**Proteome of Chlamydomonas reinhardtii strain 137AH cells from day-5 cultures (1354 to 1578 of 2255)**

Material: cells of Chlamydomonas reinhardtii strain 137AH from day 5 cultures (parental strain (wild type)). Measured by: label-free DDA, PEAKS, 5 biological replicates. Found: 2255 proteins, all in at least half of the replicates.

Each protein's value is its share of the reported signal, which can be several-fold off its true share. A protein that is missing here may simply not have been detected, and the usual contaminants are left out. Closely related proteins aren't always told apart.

gene,name,abundance (ppm),detected_in
CHLRE_03g209505v5,Protein kinase domain-containing protein,51,5/5
CHLRE_13g602650v5,Rhodanese domain-containing protein,50,5/5
CHLRE_13g577900v5,Chromatin target of PRMT1 protein C-terminal domain-containing protein,50,5/5
CHLRE_07g326800v5,Serine/threonine-protein phosphatase 5,50,5/5
CHLRE_11g467717v5,CN hydrolase domain-containing protein,50,5/5
CHLRE_14g623000v5,Uncharacterized protein,50,5/5
CHLRE_12g495300v5,"1-(5-phosphoribosyl)-5-[(5-phosphoribosylamino)methylideneamino] imidazole-4-carboxamide isomerase HISN3, chloroplastic",50,5/5
CHLRE_13g561850v5,Carbohydrate kinase PfkB domain-containing protein,50,5/5
CHLRE_17g724200v5,Lupus La protein,50,5/5
CHLRE_09g387393v5,histone deacetylase,50,5/5
CHLRE_06g292500v5,Uncharacterized protein,49,5/5
CHLRE_01g020305v5,Uncharacterized protein,49,5/5
CHLRE_03g167250v5,Uncharacterized protein,49,5/5
CHLRE_17g732250v5,Uncharacterized protein,49,5/5
CHLRE_12g552850v5,GCVT N-terminal domain-containing protein,49,5/5
CHLRE_17g747247v5,AAA+ ATPase domain-containing protein,49,5/5
CHLRE_06g261700v5,Ribosome assembly factor mrt4,49,5/5
CHLRE_09g391949v5,Splicing factor U2af large subunit,49,5/5
CHLRE_01g022650v5,Beta-ureidopropionase,49,5/5
CHLRE_06g302700v5,Uncharacterized protein,49,5/5
CHLRE_06g308850v5,Uncharacterized protein,49,5/5
CHLRE_12g523300v5,Dolichyl-diphosphooligosaccharide--protein glycosyltransferase subunit 1,48,4/5
CHLRE_11g469150v5,Uncharacterized protein,48,5/5
CHLRE_02g091150v5,COP-II coat subunit,48,5/5
CHLRE_03g175250v5,Squalene synthase,48,5/5
CHLRE_03g184700v5,Peptidase C14 caspase domain-containing protein,48,4/5
CHLRE_06g298100v5,Uncharacterized protein,48,4/5
Cre16.g676150.t1.2,,48,5/5
CHLRE_02g099150v5,Uncharacterized protein,47,4/5
CHLRE_03g189300v5,Plastid lipid-associated protein/fibrillin conserved domain-containing protein,47,5/5
CHLRE_12g553700v5,DSBA-like thioredoxin domain-containing protein,47,5/5
CHLRE_08g379950v5,Fe2OG dioxygenase domain-containing protein,47,4/5
Cre17.g702150.t1.2,,47,5/5
CHLRE_17g725400v5,Uncharacterized protein,47,5/5
CHLRE_04g220350v5,V-type proton ATPase subunit a,47,5/5
CHLRE_02g147100v5,Uncharacterized protein,47,5/5
CHLRE_06g284550v5,NusG-like N-terminal domain-containing protein,47,5/5
CHLRE_01g007774v5,RING-type domain-containing protein,47,5/5
CHLRE_16g657550v5,Uncharacterized protein,46,5/5
CHLRE_13g579598v5,starch synthase,46,5/5
CHLRE_08g368450v5,Ribophorin II,46,5/5
CHLRE_10g423400v5,tRNA-dihydrouridine(47) synthase [NAD(P)(+)],46,5/5
CHLRE_07g318450v5,Protein transport protein Sec61 subunit beta,46,5/5
CHLRE_07g333150v5,Uncharacterized protein,46,5/5
CHLRE_16g651550v5,Uncharacterized protein,45,5/5
CFAP20,Cilia- and flagella-associated protein 20,45,4/5
CHLRE_08g373250v5,Proteasome subunit alpha type,45,5/5
CHLRE_02g113100v5,Mitochondrial pyruvate carrier,45,5/5
CHLRE_12g486050v5,Uncharacterized protein,45,5/5
CHLRE_07g315150v5,Uncharacterized protein,45,5/5
CHLRE_04g221250v5,Uncharacterized protein,45,5/5
CHLRE_02g103550v5,Uncharacterized protein,45,4/5
CHLRE_04g224400v5,ABC transporter domain-containing protein,45,5/5
CHLRE_13g579566v5,Carbohydrate binding module family 25 domain-containing protein,45,5/5
CHLRE_08g378900v5,NADH-ubiquinone oxidoreductase chain 3,45,5/5
CHLRE_16g663500v5,26S proteasome non-ATPase regulatory subunit 4 homolog,45,5/5
CHLRE_12g547400v5,Uncharacterized protein,45,5/5
CHLRE_01g042550v5,ER membrane protein complex subunit 1,44,5/5
CHLRE_17g728100v5,Peptidase M20 dimerisation domain-containing protein,44,5/5
CHLRE_07g335700v5,Uncharacterized protein,44,5/5
CHLRE_07g347100v5,glucose-6-phosphate 1-epimerase,44,4/5
CHLRE_04g225350v5,GYF domain-containing protein,44,5/5
CHLRE_10g459750v5,Mitochondrial NADH:ubiquinone oxidoreductase 7.5 kDa subunit,44,5/5
CHLRE_03g156250v5,Ysc84 actin-binding domain-containing protein,44,4/5
CHLRE_03g146487v5,Uncharacterized protein,44,5/5
CHLRE_07g356850v5,UspA domain-containing protein,44,5/5
CHLRE_03g207825v5,Translation initiation factor eIF2B subunit gamma,44,4/5
CHLRE_13g590650v5,DUF1421 domain-containing protein,44,5/5
CHLRE_14g628100v5,RRM domain-containing protein,43,5/5
CHLRE_01g045640v5,Carbohydrate kinase PfkB domain-containing protein,43,5/5
CHLRE_06g278256v5,Uncharacterized protein,43,5/5
CHLRE_11g467597v5,ABC transporter domain-containing protein,43,5/5
CHLRE_14g612800v5,Uncharacterized protein,43,4/5
CHLRE_16g686800v5,Major facilitator superfamily (MFS) profile domain-containing protein,43,3/5
CHLRE_02g075900v5,Uncharacterized protein,43,5/5
Cre03.g154350.t1.2,,43,5/5
CHLRE_10g456250v5,Uncharacterized protein,43,5/5
CHLRE_02g095089v5,Inosine triphosphate pyrophosphatase,43,5/5
CHLRE_06g251150v5,Uncharacterized protein,43,5/5
Cre06.g255350.t1.2,,43,5/5
CHLRE_04g219950v5,RRM domain-containing protein,43,5/5
CHLRE_01g032700v5,Uncharacterized protein,43,5/5
CHLRE_12g541600v5,Ysc84 actin-binding domain-containing protein,43,5/5
CHLRE_12g531900v5,Flavodoxin-like domain-containing protein,43,5/5
CHLRE_09g397623v5,Apple domain-containing protein,42,5/5
CHLRE_10g458500v5,aspartate kinase,42,5/5
CHLRE_08g367600v5,Cysteine synthase,42,5/5
CHLRE_10g444800v5,Uncharacterized protein,42,5/5
CHLRE_14g629283v5,tRNA-specific adenosine deaminase 1,42,4/5
CHLRE_02g144005v5,Uncharacterized protein,42,5/5
CHLRE_07g341850v5,"Translation initiation factor IF-2, chloroplastic",42,5/5
Cre01.g066552.t1.1,,42,5/5
CHLRE_13g577850v5,Uncharacterized protein,42,5/5
CHLRE_06g267200v5,"NADH:ubiquinone oxidoreductase 20,9 kD-like subunit",42,5/5
CHLRE_14g632450v5,Kazal-like domain-containing protein,42,5/5
CHLRE_03g193700v5,AB hydrolase-1 domain-containing protein,41,5/5
CHLRE_12g507750v5,Protein kinase domain-containing protein,41,5/5
CHLRE_06g255400v5,Uncharacterized protein,41,5/5
CHLRE_09g396800v5,Uncharacterized protein,41,5/5
CHLRE_03g197750v5,Glutathione peroxidase,41,5/5
CHLRE_03g151700v5,Saposin B-type domain-containing protein,41,5/5
CHLRE_03g207713v5,isoamylase,41,5/5
CHLRE_12g512550v5,Uncharacterized protein,41,5/5
Cre05.g248500.t1.2,,40,5/5
CHLRE_13g579582v5,starch synthase,40,5/5
CHLRE_10g461950v5,Proteasome subunit beta,40,5/5
CHLRE_16g689647v5,Argonaute-like protein,40,5/5
CHLRE_04g217929v5,Sulfite oxidase,40,5/5
CHLRE_06g279750v5,Methionine aminopeptidase,40,5/5
CHLRE_03g186000v5,MEKHLA domain-containing protein,40,5/5
CHLRE_12g498450v5,RCC1-like domain-containing protein,40,5/5
CHLRE_16g650050v5,Rhodanese domain-containing protein,40,5/5
CHLRE_17g712000v5,Uncharacterized protein,40,4/5
CHLRE_03g165950v5,Uncharacterized protein,40,5/5
CHLRE_08g381702v5,"Succinate-semialdehyde dehydrogenase, mitochondrial",40,5/5
CHLRE_12g553100v5,Enhancer of mRNA-decapping protein 4 C-terminal domain-containing protein,40,5/5
CHLRE_06g251650v5,SPX domain-containing protein,40,5/5
CHLRE_11g467739v5,TRAF3-interacting protein 1,39,5/5
CHLRE_06g279000v5,Proteasome subunit beta,39,5/5
CHLRE_12g554850v5,Uncharacterized protein,39,5/5
CHLRE_16g676650v5,AP-1 complex subunit gamma,39,5/5
CHLRE_13g573900v5,Uncharacterized protein,39,5/5
CHLRE_03g180800v5,Histone deacetylase interacting domain-containing protein,39,5/5
CHLRE_12g504950v5,Uricase,39,5/5
CHLRE_03g160200v5,procollagen-proline 4-dioxygenase,39,5/5
CHLRE_12g522550v5,Kinesin-like protein,39,5/5
CHLRE_06g262850v5,Uncharacterized protein,39,5/5
CHLRE_02g142200v5,Glutathione S-transferase,39,5/5
CHLRE_14g632000v5,GrpE protein homolog,39,5/5
CHLRE_16g695450v5,RRM domain-containing protein,39,5/5
Cre06.g284200.t1.2,,38,3/5
CHLRE_03g155650v5,Clathrin light chain,38,5/5
CHLRE_09g396326v5,GYF domain-containing protein,38,5/5
CHLRE_16g687350v5,Acyl-coenzyme A oxidase,38,5/5
CHLRE_14g611950v5,Uncharacterized protein,38,5/5
CHLRE_12g540500v5,Peroxisomal biogenesis factor 11,38,5/5
CHLRE_12g539100v5,RNA helicase,38,4/5
CHLRE_07g315100v5,Thioredoxin domain-containing protein,38,5/5
CHLRE_06g279850v5,NAD(P)-binding domain-containing protein,38,5/5
CHLRE_01g045902v5,MIP18 family-like domain-containing protein,38,5/5
CHLRE_10g428650v5,Uncharacterized protein,38,5/5
CHLRE_07g315750v5,Ketoreductase domain-containing protein,38,5/5
CHLRE_17g718468v5,Peptidase M11 gametolysin domain-containing protein,38,5/5
CHLRE_06g309717v5,Fe-S metabolism associated domain-containing protein,38,5/5
CHLRE_07g353550v5,SUI1 domain-containing protein,38,5/5
RSP4,Flagellar radial spoke protein 4,38,5/5
CHLRE_08g365450v5,Uncharacterized protein,37,4/5
CHLRE_17g732100v5,Protein OSCP1,37,5/5
CHLRE_09g407250v5,Uncharacterized protein,37,5/5
CHLRE_07g333950v5,SM/Sec1-family protein,37,5/5
CHLRE_07g326950v5,tRNA-binding domain-containing protein,37,5/5
CHLRE_10g419950v5,SAM domain-containing protein,37,5/5
CHLRE_02g144850v5,Uncharacterized protein,37,5/5
CHLRE_06g261650v5,Prefoldin subunit 3,37,5/5
CHLRE_05g244901v5,Mitochondrial putative NADH:ubiquinone oxidoreductase 6.5 kDa subunit,37,5/5
CHLRE_03g206929v5,Peptidase M50 domain-containing protein,37,5/5
CHLRE_03g143947v5,SnoaL-like domain-containing protein,37,5/5
CHLRE_16g659350v5,Uncharacterized protein,37,4/5
CHLRE_16g673617v5,Prokaryotic-type class I peptide chain release factors domain-containing protein,37,4/5
CHLRE_02g114450v5,Uncharacterized protein,37,5/5
CHLRE_12g549450v5,Fumarylacetoacetase-like C-terminal domain-containing protein,37,5/5
CHLRE_12g501050v5,Aldehyde dehydrogenase domain-containing protein,36,5/5
CHLRE_16g663150v5,Uncharacterized protein,36,5/5
CHLRE_12g498950v5,C2 domain-containing protein,36,5/5
CHLRE_17g723250v5,Uncharacterized protein,36,5/5
CHLRE_06g261150v5,biotin synthase,36,4/5
CHLRE_17g733250v5,peptidylprolyl isomerase,36,5/5
CHLRE_04g217934v5,Uncharacterized protein,36,4/5
CLPT4,"ATP-dependent Clp protease ATP-binding subunit CLPT4, chloroplastic",36,5/5
CHLRE_12g497850v5,Uncharacterized protein,36,5/5
CHLRE_03g185200v5,Calcineurin-like phosphoesterase domain-containing protein,36,5/5
CHLRE_08g377150v5,Uncharacterized protein,36,5/5
CHLRE_01g061442v5,Elongin-C,35,5/5
CHLRE_06g262250v5,Uncharacterized protein,35,4/5
CHLRE_17g709850v5,Probable acetate kinase,35,4/5
CHLRE_01g007850v5,Uncharacterized protein,35,5/5
CHLRE_12g547300v5,ABC transporter domain-containing protein,35,5/5
CHLRE_03g199300v5,Activator of Hsp90 ATPase AHSA1-like N-terminal domain-containing protein,35,5/5
CHLRE_09g396438v5,Uncharacterized protein,35,5/5
CHLRE_16g689700v5,D-isomer specific 2-hydroxyacid dehydrogenase NAD-binding domain-containing protein,35,5/5
CHLRE_04g217933v5,Uncharacterized protein,35,5/5
CHLRE_03g184550v5,DUF1995 domain-containing protein,35,4/5
CHLRE_09g386743v5,Uncharacterized protein,35,4/5
CHLRE_14g632767v5,Phosphotyrosine protein phosphatase I domain-containing protein,34,5/5
CHLRE_01g039750v5,Peptide deformylase,34,4/5
CHLRE_13g569750v5,WW domain-containing protein,34,5/5
CHLRE_05g234652v5,CobW C-terminal domain-containing protein,34,5/5
CHLRE_13g586050v5,Thioredoxin domain-containing protein,34,5/5
CHLRE_12g510850v5,Uncharacterized protein,34,5/5
CHLRE_10g424450v5,Uncharacterized protein,34,5/5
CHLRE_01g013600v5,BAT2 N-terminal domain-containing protein,34,5/5
CHLRE_12g494100v5,Uncharacterized protein,34,5/5
CHLRE_07g325600v5,Glutaredoxin domain-containing protein,34,5/5
CHLRE_17g746597v5,Carboxypeptidase,34,5/5
CHLRE_09g406983v5,CobW C-terminal domain-containing protein,34,5/5
CHLRE_01g032600v5,Uncharacterized protein,34,3/5
CHLRE_04g214501v5,polyribonucleotide nucleotidyltransferase,34,4/5
CHLRE_08g358950v5,MICOS complex subunit MIC60,34,5/5
CHLRE_10g454100v5,Brix domain-containing protein,34,5/5
CHLRE_09g407600v5,Thiaminase-2/PQQC domain-containing protein,34,5/5
CHLRE_12g558700v5,Nucleoside diphosphate kinase,34,5/5
CHLRE_02g087600v5,Uncharacterized protein,34,5/5
CHLRE_10g420550v5,C-terminal processing peptidase,34,5/5
CHLRE_10g444500v5,Uncharacterized protein,34,5/5
CHLRE_06g282200v5,Uncharacterized protein,33,5/5
CHLRE_08g358900v5,Hypoxanthine phosphoribosyltransferase,33,4/5
CHLRE_07g338900v5,RRM domain-containing protein,33,5/5
CHLRE_03g201100v5,AAA+ ATPase domain-containing protein,33,5/5
CHLRE_17g699600v5,Uncharacterized protein,33,4/5
CHLRE_02g086100v5,Uncharacterized protein,33,4/5
CHLRE_02g077401v5,Uncharacterized protein,33,5/5
CHLRE_09g391171v5,Glutamine amidotransferase type-2 domain-containing protein,33,4/5
CHLRE_02g098800v5,Endoplasmic reticulum resident protein 29 C-terminal domain-containing protein,33,5/5
CHLRE_03g204150v5,Intraflagellar transport protein 80,33,5/5
CHLRE_17g734400v5,Cullin family profile domain-containing protein,33,5/5
CHLRE_07g344350v5,signal peptidase I,33,5/5
CHLRE_06g273600v5,Uncharacterized protein,32,5/5
CHLRE_17g741000v5,Translocon-associated protein subunit alpha,32,5/5
CHLRE_06g290100v5,Syntaxin 6,32,5/5
CHLRE_09g408600v5,Extradiol ring-cleavage dioxygenase class III enzyme subunit B domain-containing protein,32,5/5
CHLRE_12g484100v5,DNA-directed RNA polymerases I and III subunit RPAC2,32,4/5
CHLRE_03g158800v5,S-formylglutathione hydrolase,32,5/5
CHLRE_10g428050v5,Uncharacterized protein,32,5/5
CHLRE_06g284700v5,alanine transaminase,32,5/5
CHLRE_02g143667v5,Plastid lipid-associated protein/fibrillin conserved domain-containing protein,31,5/5